# Inducible adipocyte Fam210a knockout versus control: mitochondrial proteome of cold-exposed mouse brown fat

FAM210A is a mitochondrial inner membrane protein that is induced by cold in brown fat. It interacts with the protease YME1L and restrains cleavage of OPA1, a protein that shapes cristae. Fam210a was deleted in adult adipocytes by tamoxifen-activated Adipoq-CreER, and floxed littermates without Cre were the controls. Both groups were kept in the cold (6 °C) for 3 days before crude mitochondria were isolated from brown adipose tissue.

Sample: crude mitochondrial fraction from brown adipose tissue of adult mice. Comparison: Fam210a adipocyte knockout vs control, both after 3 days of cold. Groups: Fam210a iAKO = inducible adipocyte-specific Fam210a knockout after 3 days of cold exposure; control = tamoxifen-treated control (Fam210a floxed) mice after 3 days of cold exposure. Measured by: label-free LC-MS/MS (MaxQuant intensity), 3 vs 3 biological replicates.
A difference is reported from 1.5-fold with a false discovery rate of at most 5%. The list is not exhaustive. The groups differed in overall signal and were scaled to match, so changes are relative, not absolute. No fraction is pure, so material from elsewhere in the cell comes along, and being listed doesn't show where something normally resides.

Of 952 proteins tested, none was higher and 1 lower in “Fam210a iAKO” than in “control”.

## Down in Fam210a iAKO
{"gene": "Fam210a", "protein id": "Q8BGY7", "protein name": "Protein FAM210A", "fold": "8.4-fold", "same direction in": "3/3", "q": 0.004}

FAM210A itself is strongly reduced in the knockout, which confirms the deletion.